Sus scrofa SEC24D (SEC24 homolog D, COPII coat complex component)

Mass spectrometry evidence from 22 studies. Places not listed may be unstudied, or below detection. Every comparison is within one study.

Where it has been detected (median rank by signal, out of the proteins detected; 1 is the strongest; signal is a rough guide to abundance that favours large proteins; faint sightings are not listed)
- pancreas | no. 470 of 6500 (2 studies, 460 to 470)
- pituitary gland | no. 710 of 6400 (1 study)
- liver | no. 860 of 5600 (1 study)
- airway leukocytes | no. 780 of 2400 (1 study)
- breast | no. 910 of 2200 (1 study)
- jejunum | no. 720 of 1300 (1 study)
- jejunum (Sus scrofa domesticus with Porcine epidemic diarrhea virus) | no. 730 of 1300 (1 study)
- artery | no. 1000 of 2100 (1 study)
- IPEC-J2 cells (Sus scrofa with Salmonella enterica) | no. 1100 of 2100 (1 study)
- distal colon | no. 1300 of 3200 (1 study)
- lung | no. 1800 of 6100 (1 study)
- stomach fundus | no. 1200 of 2400 (1 study)
- endometrium | no. 1700 of 5100 (1 study)
- pancreatic ductal organoids | no. 2200 of 8300 (1 study)
- stomach pylorus | no. 1400 of 3000 (1 study)
- IPEC-J2 cells | no. 1200 of 2000 (1 study)
- ileum | no. 1600 of 3300 (1 study)
- left atrium | no. 2100 of 5200 (1 study)
- jejunum | no. 1900 of 3500 (1 study)
- duodenum | no. 1900 of 3500 (1 study)
- lung upper lobe | no. 1800 of 2900 (1 study)
- lung lower lobe | no. 1900 of 3200 (1 study)
- peripheral blood mononuclear cells | no. 1800 of 2800 (1 study)
- anterior pituitary cells | no. 2800 of 6400 (1 study)
- right atrium | no. 2500 of 5200 (1 study)
- kidney | no. 2100 of 3300 (1 study)
- longissimus dorsi muscle | no. 2600 of 5100 (1 study)
- granulosa cells | no. 2600 of 4300 (1 study)
- lung | no. 2700 of 4600 (1 study)
- left ventricle | no. 2900 of 5000 (1 study)
- right ventricle | no. 3200 of 5000 (1 study)

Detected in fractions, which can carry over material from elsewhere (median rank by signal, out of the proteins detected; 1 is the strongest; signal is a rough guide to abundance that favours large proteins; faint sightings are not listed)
- artery, decellularized extracellular matrix | no. 500 of 2400 (1 study)

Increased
- Duchenne muscular dystrophy model (DMD exon 52 deletion) vs wild type [skeletal muscle (tibialis cranialis) of 3.5-month-old pigs]: 2.3-fold (n=3)

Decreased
- 240 days vs 60 days of age [backfat of Ningxiang barrow pigs]: 1.8-fold (n=3)
- 360 days vs 60 days of age [backfat of Ningxiang barrow pigs]: 1.4-fold (n=3)